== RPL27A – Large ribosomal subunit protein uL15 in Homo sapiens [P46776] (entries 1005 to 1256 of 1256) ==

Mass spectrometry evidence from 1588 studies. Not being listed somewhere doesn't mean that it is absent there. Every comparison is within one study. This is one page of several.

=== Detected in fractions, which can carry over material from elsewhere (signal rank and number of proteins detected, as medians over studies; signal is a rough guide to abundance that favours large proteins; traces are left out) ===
• U2OS cells, mitochondria-enriched membranes — rank 400 of 3900 (1 study)
• trophectoderm stem cells, nanovesicles — rank 300 of 2100 (1 study)
• THP-1 macrophages, lipid droplets — rank 260 of 1600 (1 study)
• SU-DHL-5 cells, chromatin — rank 390 of 3400 (1 study)
• HEK293 cells, cytosol — rank 400 of 3500 (1 study)
• PNT2 cells, membranes — rank 370 of 3000 (1 study)
• HEK293T cells, mitochondria — rank 360 of 2800 (3 studies, 280 to 460)
• glomerulus, extracellular matrix-enriched fraction — rank 230 of 1100 (1 study)
• UM-UC-3 cells, extracellular matrix — rank 180 of 650 (1 study)
• fibroblasts, mitochondria-enriched membranes — rank 390 of 3100 (1 study)
• HCT116 cells, nucleus — rank 430 of 3500 (3 studies, 420 to 660)
• PLB-985 cells, extracellular vesicles — rank 280 of 1500 (1 study)
• HIPEC cells, extracellular vesicles (Homo sapiens with Human betaherpesvirus 5) — rank 350 of 2300 (1 study)
• spinal cord, synaptoneurosomes — rank 540 of 5500 (1 study)
• A549 cells, early endosomes (Homo sapiens with Influenza A virus) — rank 630 of 7400 (1 study)
• LAPC-4 cells, extracellular vesicles — rank 550 of 5600 (1 study)
• HepaRG cells, culture medium — rank 190 of 640 (1 study)
• monocyte-derived macrophages, culture medium — rank 230 of 930 (1 study)
• lung, extracellular vesicles — rank 320 of 1800 (1 study)
• kidney organoids, cellular fraction — rank 490 of 4100 (1 study)
• HEK293T cells, FUS droplets — rank 380 of 2400 (1 study)
• IMR-90 cells, insoluble fraction — rank 670 of 7300 (1 study)
• HCT116 cells, mitochondria — rank 410 of 2700 (1 study)
• HaCaT cells, culture medium — rank 280 of 1300 (1 study)
• cerebral cortex, microvessels — rank 620 of 6100 (1 study)
• MCF10A cells, extracellular vesicles — rank 360 of 2100 (1 study)
• C91/PL cells, virions (Homo sapiens with Human T-lymphotropic virus 1) — rank 360 of 2100 (1 study)
• placental mesenchymal stromal cells, extracellular vesicles — rank 240 of 880 (1 study)
• SK-BR-3 cells, membranes — rank 400 of 2500 (1 study)
• HIPEC cells, extracellular vesicles — rank 390 of 2200 (1 study)
• HT-29 cells, extracellular vesicles — rank 400 of 2300 (1 study)
• PLB-985 cells, extracellular vesicles (Homo sapiens with Aspergillus fumigatus) — rank 330 of 1500 (1 study)
• MDS-L cells, nucleus — rank 410 of 2400 (1 study)
• breast fibroblasts, extracellular vesicles — rank 290 of 1100 (1 study)
• pancreatic cancer stem cells, culture medium — rank 320 of 1400 (1 study)
• virions (Human betaherpesvirus 5 with Homo sapiens) — rank 410 of 2300 (2 studies, 270 to 560)
• HEK293 cells, soluble fraction — rank 570 of 4300 (1 study)
• lung fibroblasts, extracellular matrix — rank 250 of 850 (1 study)
• KBM-7 cells, chromatin — rank 510 of 3200 (1 study)
• kidney tubulointerstitium, extracellular matrix-enriched fraction — rank 360 of 1500 (1 study)
• KM12L4a cells, culture medium — rank 490 of 2700 (1 study)
• OMM2.5 cells, extracellular vesicles — rank 370 of 1600 (1 study)
• liver, low-speed pellet — rank 560 of 3600 (1 study)
• pancreatic cancer cells, culture medium — rank 350 of 1300 (1 study)
• P493-6 cells, membranes — rank 510 of 2700 (1 study)
• OE21 cells, culture medium — rank 340 of 1200 (1 study)
• iPSC-derived astrocytes, extracellular vesicles (Homo sapiens with JC polyomavirus) — rank 600 of 3600 (1 study)
• MDA-MB-231 cells, extracellular vesicles — rank 450 of 2000 (4 studies, 280 to 590)
• LoVo cells, extracellular vesicles — rank 450 of 2000 (1 study)
• Jurkat cells, nucleus — rank 440 of 1900 (1 study)
• Expi293F cells, extracellular vesicles — rank 550 of 2900 (1 study)
• Huh7 cells, cytoplasm — rank 790 of 5700 (1 study)
• U937 cells, culture medium — rank 480 of 2100 (1 study)
• SiHa cells, cytoplasm — rank 490 of 2200 (1 study)
• fibroblasts, mitochondria — rank 520 of 2300 (1 study)
• KU812 cells, RNA-binding proteome — rank 400 of 1400 (1 study)
• HCT116 cells, extracellular vesicles — rank 470 of 1800 (1 study)
• Jurkat cells, SMA-resistant membranes — rank 430 of 1500 (1 study)
• Caco-2 cells, culture medium — rank 500 of 2000 (1 study)
• HL-60 cells, nucleus — rank 490 of 1900 (1 study)
• stomach, ultrafiltrate below 10 kDa — rank 470 of 1700 (1 study)
• A549 cells, late endosomes (Homo sapiens with Influenza A virus) — rank 970 of 7200 (1 study)
• primary NK cells, extracellular vesicles — rank 480 of 1700 (1 study)
• trophectoderm stem cells, extracellular vesicles — rank 550 of 2300 (1 study)
• frontal cortex, sarkosyl-insoluble fraction — rank 550 of 2100 (1 study)
• Huh7 cells, nucleus — rank 780 of 4200 (1 study)
• Caco-2 cells, membranes — rank 630 of 2600 (1 study)
• skin, amyloid fibril extract — rank 530 of 1900 (1 study)
• fetal cortex cerebroids, insoluble extracellular matrix fraction — rank 620 of 2500 (1 study)
• NBL-S cells, plasma membrane — rank 880 of 4800 (1 study)
• angular gyrus, Sarkosyl-soluble fraction — rank 810 of 4000 (1 study)
• NCI-H358 cells in decellularized lung scaffold, extracellular matrix extract (Homo sapiens with Rattus norvegicus) — rank 710 of 3000 (1 study)
• HAP1 cells, nucleus — rank 600 of 2100 (1 study)
• PANC-1 cells, extracellular vesicles — rank 690 of 2500 (1 study)
• MEG-01 cells, secretome — rank 680 of 2300 (1 study)
• ASC52telo cells, extracellular vesicles — rank 860 of 3700 (1 study)
• naive pluripotent stem cells, chromatin — rank 1100 of 5600 (1 study)
• K562 cells, mitochondria — rank 840 of 3100 (1 study)
• fibroblasts, organelles — rank 1200 of 6700 (1 study)
• K562 cells, lysosomes — rank 960 of 3700 (1 study)
• fibroblasts, organelles (Homo sapiens with Murine respirovirus) — rank 1300 of 6700 (1 study)
• iPSC-derived cortical neurons, insoluble fraction — rank 900 of 3200 (1 study)
• iPSC-derived motor neurons, synaptosomes — rank 930 of 3300 (1 study)
• iPSC-derived astrocytes, extracellular vesicles — rank 1100 of 3600 (1 study)
• colorectal cancer cell lines, culture medium — rank 1200 of 4100 (1 study)
• cancer-associated fibroblasts, culture medium — rank 1200 of 4100 (1 study)
• SW480 cells, culture medium — rank 1400 of 5100 (1 study)
• angular gyrus, sarkosyl-insoluble fraction — rank 1800 of 7500 (1 study)
• metastatic melanoma tissue, extracellular vesicles — rank 1800 of 6000 (1 study)
• fibroblasts, nucleus (Homo sapiens with Murine respirovirus) — rank 2000 of 6600 (1 study)

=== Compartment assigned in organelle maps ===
• ribosome — Flp-In 293 cells, U2OS cells, SGBS adipocytes, THP-1 cells, iNeurons, CFBE41o- cells

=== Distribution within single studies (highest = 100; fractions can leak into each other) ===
• induced pluripotent stem cells 100, neural progenitor cells 54, cortical neurons 32
• HT-29 cells 100, induced pluripotent stem cells 58, RKO cells 38
• EBV B lymphoblastoid cells cell surface 100, RS4;11 cells cell surface 91, REH cells cell surface 71, SEM cells cell surface 56, down to KOPN-8 cells cell surface 27
• epidermis 100, stratum corneum 60, dermis 48, subcutis 20
• SD-1 cells 100, OCI-AML2 cells 84, MOLM-13 cells 83, SIG-M5 cells 78, down to PL-21 cells 24
• SU.86.86 cells 100, KYSE-270 cells 69, TT cells 67, COR-L24 cells 48
• stromal vascular fraction 100, white adipose tissue 64, adipocytes 33
• AsPC-1 cells 100, SW1990 cells 52, Panc 10.05 cells 51, HPAC cells 25, down to MIA PaCa-2 cells 24
• pancreatic stellate cells 100, PANC-1 and stellate cell co-culture 17, PANC-1 cells 16
• pancreatic stellate cells 100, PANC-1 cells 35, PANC-1 and stellate cell co-culture 34
• bone marrow reticulocytes 100
• fractions of neural stem cells: cytosol 100, whole 86, nucleus 27
• fractions of HEK293T cells: microsomes 100, REEP5-positive ER membrane vesicles 31, whole 20
• fractions of HEK293T cells: microsomes 100, SEC61b-positive ER membrane vesicles 16, whole 16
• fractions of MDA-MB-231 cells: small extracellular vesicles 100, blebbisomes 51, motile vesicles 42, large extracellular vesicles 36

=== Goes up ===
• human 22Rv1 prostate cancer cells | PeS-9 (4 µM, 48 h) vs DMSO vehicle | 1.6× (n=3)
• BRAF-inhibitor-resistant human A375R melanoma cells selected with PLX4032 | CR-1-31-B (10 nM, 36 h) vs DMSO | 1.5× (n=4)
• primary B cells isolated from human peripheral blood and cultured | EBV infection (2 days) vs uninfected | 1.4× (n=3)
• primary B cells isolated from human peripheral blood and cultured | EBV infection (4 days) vs uninfected | 1.6× (n=3)
• primary B cells isolated from human peripheral blood and cultured | EBV infection (7 days) vs uninfected | 1.5× (n=3)
• primary B cells isolated from human peripheral blood and cultured | EBV infection (14 days) vs uninfected | 1.4× (n=3)
• primary B cells isolated from human peripheral blood and cultured | EBV infection (28 days) vs uninfected | 1.3× (n=3)
• primary chronic lymphocytic leukemia B cells from peripheral blood of patients, cultured ex vivo | 96 h after BCR stimulation vs before stimulation | 3.6× (n=6)
• urea-soluble insoluble fraction of human HEK293 cells transfected with huntingtin exon 1 constructs | Httex1 72Q vs Httex1 16Q | 2.4× (n=3)
• human HT-29 colorectal adenocarcinoma cells | 25 µM mitragynine (24 h) vs DMSO vehicle | 1.6× (n=5)
• human HT-29 colorectal adenocarcinoma cells | 50 µM mitragynine (24 h) vs DMSO vehicle | 1.9× (n=5)
• human Huh7 hepatoma cells | MERS-CoV infection (24 h) vs mock | 1.5× (n=3)
• infrarenal abdominal aorta tissue from human adults | aneurysm tissue without thrombus vs control aorta | 3.4× (n=5)
• small extracellular vesicles from the supernatant of human iPSC-derived astrocytes | JC polyomavirus infection (day 14) vs mock infection | 2.3× (n=4)
• small extracellular vesicles from the supernatant of human iPSC-derived astrocytes | JC polyomavirus infection (day 21) vs mock infection | 2.9× (n=4)
• small extracellular vesicles from the supernatant of human iPSC-derived astrocytes | JC polyomavirus infection (day 28) vs mock infection | 2.1× (n=4)
• formalin-fixed paraffin-embedded kidney transplant biopsies from patients | polyomavirus BK nephropathy vs stable graft function control | 4.7× (n=5, technical repeats)
• membrane proteins from human lung adenocarcinoma cell lines | CL1-5 cell line vs CL1-0 cell line | 1.6× (n=3)
• monocyte-derived myeloid cells from healthy human blood donors vs monocytes from healthy human blood donors | M1 macrophages vs monocytes | 1.6× (n=3)
• monocyte-derived myeloid cells from healthy human blood donors vs monocytes from healthy human blood donors | M2 macrophages vs monocytes | 1.5× (n=3)
• WHO grade I meningioma tumour tissue from patients | formalin-fixed paraffin-embedded vs fresh frozen preservation | 2.9× (n=8)
• human MO3.13 oligodendroglial cell line | PMA (96 h) vs untreated | 1.6× (n=3)
• mitochondria isolated from human MOLM-13 Cas9-expressing leukemia cells | COX4I1 sgRNA vs control sgRNA | 1.5× (n=3)
• single human PC3 prostate cancer cells | cisplatin-induced drug-resistant cells vs parental | 2.3× (n=72)
• human induced pluripotent stem cell-derived retinal pigment epithelium monolayers | 48 h after enzymatic dissociation vs undissociated monolayer | 1.7× (n=3)
• human thymus tissue | type B3 thymoma vs type A thymoma | 2.2× (n=5)

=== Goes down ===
• extracellular vesicles isolated from human amniotic fluid | term vs second trimester gestation | 1.7× (n=6)
• sorted CD14++CD16- classical blood monocytes of adults | ARDS vs healthy control | 2.1× (n=4)
• brain organoids derived from human induced pluripotent stem cells | prototypic OROV BeAn infection vs mock | 3.2× (n=3)
• brain organoids derived from human induced pluripotent stem cells | novel reassortant OROV infection vs mock | 2.4× (n=3)
• primary normal human bronchial epithelial cells (NHBE) grown in culture | SARS-CoV infection vs mock, both vehicle-treated | 1.6× (n=6)
• chronically stimulated human primary CD8+ T cells expanded in culture | TWS119 (7 µmol/L) vs DMSO | 3.6× (n=3)
• conditioned basal media from primary human coronary artery smooth muscle cells | wild-type anastellin (30 µM, 24 h) vs untreated | quantified only in control (n=3)
• conditioned basal media from primary human coronary artery smooth muscle cells | L37AY40A mutant anastellin (30 µM, 24 h) vs untreated | quantified only in control (n=3)
• cortical neurons differentiated from human induced pluripotent stem cells vs neural progenitor cells differentiated from human induced pluripotent stem cells | neurons vs neural progenitor cells | 1.6× (n=6)
• 10-week cortical organoids differentiated from human induced pluripotent stem cells vs human induced pluripotent stem cells (UCLiOO017-A-1 line) | cortical organoids (IDMA medium) vs undifferentiated iPSCs | 1.7× (n=3)
• 10-week cortical organoids differentiated from human induced pluripotent stem cells vs human induced pluripotent stem cells (UCLiOO017-A-1 line) | cortical organoids (BrainPhys medium) vs undifferentiated iPSCs | 1.8× (n=3)
• cultured human cells | FBL knockdown vs scrambled control, 96 h | 1.6× (n=3)
• human neocortex-derived neuroepithelial stem cell cultures | 30 days of differentiation vs undifferentiated stem cells | 1.6× (n=3)
• human neocortex-derived neuroepithelial stem cell cultures | 60 days of differentiation vs undifferentiated stem cells | 1.6× (n=3)
• human neocortex-derived neuroepithelial stem cell cultures | 90 days of differentiation vs undifferentiated stem cells | 1.6× (n=3)
• human neocortex-derived neuroepithelial stem cell cultures | 120 days of differentiation vs undifferentiated stem cells | 1.5× (n=2)
• microdissected parenchymal regions of pancreas from pancreatic ductal adenocarcinoma patients | neoplastic parenchyma vs histologically healthy acinar parenchyma | 3.1× (n=9)
• crude chromatin fraction of human HEK293 cells | heat shock vs control | 1.9× (n=3)
• human induced pluripotent stem cells undergoing hepatogenic differentiation | day 12 of hepatogenic differentiation vs day 0 undifferentiated | 2× (n=4)
• human induced pluripotent stem cells undergoing hepatogenic differentiation | day 12 of HC3X differentiation vs day 0 undifferentiated | 2.2× (n=4)
• human induced pluripotent stem cells undergoing hepatogenic differentiation | day 20 of HC3X differentiation vs day 0 undifferentiated | 2.4× (n=4)
• human hTERT RPE-1 retinal pigment epithelial cells | ionizing radiation-induced senescence vs proliferating cells | 1.6× (n=4)
• polysomes isolated from human Huh7 cells | poliovirus (3 h) vs mock | 1.5× (n=3)
• human imBMEP-A immortalized bone marrow erythroid progenitor cells | day 7 vs day 0 of differentiation | 2.4× (n=8)
• induced hepatocytes differentiated from human iPSCs in culture vs human induced pluripotent stem cells | induced hepatocytes vs iPSCs, both control | 1.6× (n=5)
• H9 human embryonic stem cells differentiating into induced neurons by NGN2 induction | day 2 vs day 0 of neuronal differentiation | 1.8× (n=2)
• H9 human embryonic stem cells differentiating into induced neurons by NGN2 induction | day 4 vs day 0 of neuronal differentiation | 1.8× (n=2)
• H9 human embryonic stem cells differentiating into induced neurons by NGN2 induction | day 6 vs day 0 of neuronal differentiation | 1.9× (n=2)
• H9 human embryonic stem cells differentiating into induced neurons by NGN2 induction | day 8 vs day 0 of neuronal differentiation | 2.5× (n=2); this study has 2 more such comparisons
• human iPSC-derived NGN2-induced glial-free excitatory neurons (igNeurons) differentiated from iPSCs | 9 days of differentiation vs undifferentiated iPSCs | 3.6× (n=3)
• human iPSC-derived NGN2-induced glial-free excitatory neurons (igNeurons) differentiated from iPSCs | day 40 neurons vs undifferentiated iPSCs | 7.8× (n=3)
• human iPSC-derived cells carrying doxycycline-inducible NGN2, cultured feeder-free | day 7 of neuronal induction vs undifferentiated iPSCs | 2.1× (n=3)
• human iPSC-derived cells carrying doxycycline-inducible NGN2, cultured feeder-free | day 14 of neuronal induction vs undifferentiated iPSCs | 2.3× (n=3)
• human iPSC-derived cardiomyocytes | day 60 vs day 5 of maturation, wild type | 1.9× (n=3)
• human iPSC-derived cardiomyocytes | day 60 vs day 5 of maturation, cTnC D65A mutant | 5.8× (n=3)
• human induced pluripotent stem cells differentiated into keratinocytes in culture | day 17 of differentiation vs day 0 | 1.9× (n=5)
• human KOLF2.1J iPSCs differentiated into neurons in culture | day 28 of neuronal differentiation vs undifferentiated iPSCs | 1.7× (n=5)
• human NGN3-inducible iPSC-derived neurons (NGN3m line) differentiated in culture | day 5 vs day 0 of doxycycline-induced NGN3 differentiation | 1.9× (n=3)
• human Ff-I01 iPSCs differentiated into hepatocyte-like cells in 2D culture | day 13 of differentiation vs day 0 iPSCs | 1.4× (n=3)
• human jejunal enteroids derived from adult stem cells | apical-out suspension culture vs Matrigel culture, both in differentiation medium for 6 days | 1.9× (n=4)
• human K562 cells with SNORD127 gene inactivated | PMA vs untreated, in SNORD127-inactivated cells | 1.6× (n=3)
• human K562 cells with SNORD98 gene inactivated | PMA vs untreated, in SNORD98-inactivated cells | 1.5× (n=4)
• human LNCaP prostate cancer cells grown in 2D culture | bicalutamide-resistant vs parental | 2.7× (n=3)
• human LUHMES cells differentiated towards neurons in culture | day 15 of differentiation vs day 0, wild type | 2.5× (n=3)
• human MCF-7 breast cancer cells FACS-sorted from 3D spheroids | co-culture with neural progenitor cells vs spheroids alone | 1.4× (n=4)
• human MDA-MB-231 breast cancer cells | NEDD4 siRNA knockdown vs control siRNA | 1.5× (n=3)
• human MDA-MB-231 breast cancer cells | palbociclib (7 days) vs DMSO, in serum-containing medium | 1.6× (n=2)
• serum-free culture medium of human MDA-MB-231 breast cancer cells | palbociclib (7 days) vs DMSO | 1.7× (n=3)
• extracellular vesicles secreted by human MOLM-14 acute myeloid leukemia cells | 100 nM crenolanib vs DMSO control | 4× (n=3)
• extracellular vesicles secreted by human MOLM-14 acute myeloid leukemia cells | 10 nM crenolanib plus 50 nM HPI-1 vs DMSO control | 3.5× (n=3)
• conditioned medium of immortalized Duchenne muscular dystrophy human myotubes | TGFb1 (20 ng/ml, 5 h) vs untreated, both with control siRNA | 3.2× (n=3)
• conditioned medium of immortalized Duchenne muscular dystrophy human myotubes | TGFb1 (20 ng/ml, 5 h) vs untreated, both with SETDB1 knockdown | 3.3× (n=3)
• neural progenitor cells differentiated from human induced pluripotent stem cells vs human induced pluripotent stem cells | neural progenitor cells vs pluripotent stem cells | 1.6× (n=6)
• 3D neural stem cell spheroids derived from human SBAD2 iPSCs by neural induction vs human SBAD2 induced pluripotent stem cells | day 21 neural stem cells vs day 0 iPSCs | 2.9× (n=5)
• formalin-fixed paraffin-embedded pancreas tissue from people | acinar cell carcinoma vs normal | 1.5× (n=9)
• formalin-fixed paraffin-embedded pancreas tissue from people | pancreatoblastoma vs normal | 1.7× (n=9)
• formalin-fixed paraffin-embedded pancreas tissue from people | pancreatic ductal adenocarcinoma vs normal | 3.1× (n=9)
• human PaTu-8902 pancreatic cancer cells | 5 uM brequinar (24 h) vs DMSO | 1.5× (n=3)
• human PaTu-8902 pancreatic cancer cells | 500 nM brequinar (7 days) vs DMSO | 1.6× (n=3)
• human PaTu-8902 pancreatic cancer cells | 5 uM brequinar (7 days) vs DMSO | 2.5× (n=3)
• human PaTu-8988T pancreatic cancer cells | 5 uM brequinar (24 h) vs DMSO | 1.4× (n=3)
• human ReNcell neural stem cells differentiated into neurons | day 8 vs day 0 of neuronal induction, 2D culture | 1.5× (n=2)
• human ReNcell neural stem cells differentiated into neurons | day 18 vs day 0 of neuronal induction, 2D culture | 1.7× (n=2)
• human SH-SY5Y neuroblastoma cells | retinoic acid in 10% FBS for 6 days vs undifferentiated | 1.6× (n=3)
• human SH-SY5Y neuroblastoma cells | retinoic acid then retinoic acid plus TPA in 10% FBS for 6 days vs undifferentiated | 1.7× (n=3)
• human SKOV3-IP1 ovarian cancer cells | 500 nM decitabine vs untreated | 1.5× (n=3)
• sonicate fluid from arthroplasty components removed at revision surgery from people | periprosthetic joint infection vs non-infectious arthroplasty failure | 2.5× (n=24)
• human SW620 colorectal cancer cells | oxaliplatin vs untreated, both with scramble siRNA | 8.6× (n=3)
• human SW620 colorectal cancer cells | oxaliplatin vs untreated, both with OGT knockdown | 7.9× (n=3)
• PMA-differentiated human THP-1 macrophages vs human THP-1 cells | PMA-differentiated M0 macrophages vs undifferentiated THP-1 monocytes | 2× (n=3)
• human U1 promonocytic cells latently infected with HIV-1 | DON vs untreated | 1.4× (n=3)
• human U1 promonocytic cells latently infected with HIV-1 | DON plus prostratin vs untreated | 1.5× (n=3)
• human U937 promonocytic cells | DON vs untreated | 1.3× (n=3)
• human U937 promonocytic cells | DON plus prostratin vs untreated | 1.4× (n=3)
• tissue-engineered human veins | reconditioning with whole blood vs decellularized | 1.3× (n=15)
• decalcified lumbar vertebral cancellous bone from human cadavers | osteoblastic vs osteolytic prostate cancer bone metastasis | 1.5× (n=14)

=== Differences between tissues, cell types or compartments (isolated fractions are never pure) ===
• Homo sapiens A549 cells | late vs early endosomes, infected without amphotericin B | 1.5× lower (n=3)
• Homo sapiens | primary adipocytes vs stromal vascular fraction | 2.6× lower (n=7)
• Homo sapiens cardiac progenitor cells extracellular vesicles | P1 subpopulation vs unfractionated bulk sEVs | 1.9× lower (n=4)
• Homo sapiens cardiac progenitor cells extracellular vesicles | P3 subpopulation vs unfractionated bulk sEVs | 2.2× lower (n=4)
• Homo sapiens CD4+ T cells | nucleus vs cytosol, resting cells | 2.8× lower (n=3)
• Homo sapiens CD4+ T cells | membrane/organelle fraction vs cytosol, resting cells | 1.9× lower (n=3)
• cortical brain tissue of healthy adult humans | isolated cerebral vessels vs bulk cortical tissue | 2.5× higher (n=4)
• Homo sapiens cultured cells | nucleus vs cytoplasm in mock-infected cells | 1.9× higher (n=4)
• conditioned medium of human DiFi colorectal cancer cells | supermeres vs extracellular vesicle pellet, 2D culture | quantified only in EV pellet 2D (n=3)
• conditioned medium of human DiFi colorectal cancer cells | exomeres vs extracellular vesicle pellet, 3D culture | quantified only in EV pellet 3D (n=3)
• conditioned medium of human DiFi colorectal cancer cells | supermeres vs extracellular vesicle pellet, 3D culture | quantified only in EV pellet 3D (n=3)
• laser-microdissected epithelial cells from human fallopian tube lesions and high-grade serous carcinoma | FOXJ1-positive vs FOXJ1-negative epithelium | 1.5× lower (n=25)
• laser-capture microdissected formalin-fixed lung tissue from humans | fibroblastic foci vs IPF alveoli | 1.7× higher (n=12)
• Homo sapiens HEK293F cells | nuclear fraction vs cytoplasmic fraction | 1.8× lower (n=4)
• human HEK293T cells expressing cleavable epitope-tagged REEP5 | microsomes vs cell lysate | 4.8× higher (n=3)
• human HEK293T cells expressing cleavable epitope-tagged SEC61b | microsomes vs cell lysate | 6.1× higher (n=3)
• Homo sapiens | HT-29 cells vs iPSCs | 1.6× higher (n=3)
• Homo sapiens iPSC-derived cortical neurons | neurites vs somata, wild-type ZNF804A | 3.4× lower (n=5)
• extracellular vesicles from conditioned medium of human Jurkat cells | 30,000 g pellet vs 10,000 g pellet | 1.6× lower (n=3)
• Homo sapiens | liver sinusoidal endothelial cells vs hepatocytes | 1.9× lower (n=3)
• Homo sapiens | low-density vs normal-density neutrophils, both from G-CSF-treated donors | 2.3× higher (n=6)
• extracellular vesicles from human MDA-MB-231 breast cancer cells | MoVes vs small EVs | 2.3× lower (n=3)
• serum-free conditioned medium of human MRC5 lung fibroblasts | extracellular vesicle fraction vs soluble factor fraction | 21× higher (n=5)
• human neural stem cells | nucleus vs whole cell input | 3.2× lower (n=4)
• human neural stem cells | nucleus vs cytosol | 3.7× lower (n=4)
• Homo sapiens | islets vs exocrine tissue, non-pregnant | 2.1× lower (n=6)
• Homo sapiens | stroma vs tumor epithelium | 2.3× lower (n=15)
• Homo sapiens | PC3 vs 22RV1 cells, both vehicle controls in full medium | 1.6× higher (n=2)
• Homo sapiens | RKO cells vs iPSCs | 1.5× lower (n=3)
• human SW480 colorectal cancer cells | small extracellular vesicles vs cell lysate | 4.6× lower (n=3)
• human SW480 colorectal cancer cells | large extracellular vesicles vs cell lysate | 5.1× lower (n=3)
• human SW620 colorectal cancer cells | small extracellular vesicles vs cell lysate | 25× lower (n=3)
• human SW620 colorectal cancer cells | large extracellular vesicles vs cell lysate | 8.8× lower (n=3)
• Homo sapiens trophectoderm stem cells | extracellular vesicles vs whole cell lysate | 2× lower (n=6)

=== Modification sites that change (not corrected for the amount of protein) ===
• K125 GlyGly(K) remnant of ubiquitin and ISG15 conjugation (P46776): lipid droplets isolated from oleic acid-treated, Mycobacterium tuberculosis-infected human THP-1 macrophages | ISG15 knockdown vs control | 1.9× lower (n=3)
• S68 phosphorylation (P46776): human cardiac myocytes (HCM) in culture | 10% serum (10 min) vs untreated | 2.5× lower (n=4)
• S68 phosphorylation (P46776): human OVCAR5 ovarian cancer cells | cisplatin for 24 h vs untreated, V5 control cells | quantified only in V5 untreated (n=4)
• S68 phosphorylation (P46776): human OVCAR5 ovarian cancer cells | cisplatin for 24 h vs untreated, V5-CT45 cells | quantified only in CT45 untreated (n=4)
• S68 phosphorylation (P46776): human retinal pigment epithelial cells | USP7 inhibitor (2 h) vs untreated | 1.5× higher (n=3)
• S68 phosphorylation (P46776): human retinal pigment epithelial cells | USP7 inhibitor (4 h) vs untreated | 1.9× higher (n=2)
• S68 phosphorylation (P46776): human retinal pigment epithelial cells | okadaic acid vs untreated | 1.4× higher (n=3)
• S68 phosphorylation (P46776): human RPE1 epithelial cells | DYRK1B-SFB overexpression (doxycycline, 36 h) vs DYRK1B control line | 1.5× higher (n=2)
• S68 phosphorylation (P46776): human RPE-1 retinal pigment epithelial cells | DYRK1A(WT)-SFB overexpression vs parental | 2.2× lower (n=4)
• S68 phosphorylation (P46776): human RPE-1 retinal pigment epithelial cells | kinase-dead DYRK1A(K188R)-SFB vs wild-type DYRK1A-SFB overexpression | 1.8× higher (n=4)